== Multifunctional tryptophan biosynthesis protein (trp-1), Neurospora crassa ==

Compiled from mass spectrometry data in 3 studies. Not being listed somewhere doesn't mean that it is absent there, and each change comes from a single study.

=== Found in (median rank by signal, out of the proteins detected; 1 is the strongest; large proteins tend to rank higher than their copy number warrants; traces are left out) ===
• cultured cells	no. 460 of 3200 (2 studies, 450 to 460)
• mycelium	no. 670 of 3600 (1 study)
• conidia	no. 930 of 3600 (1 study)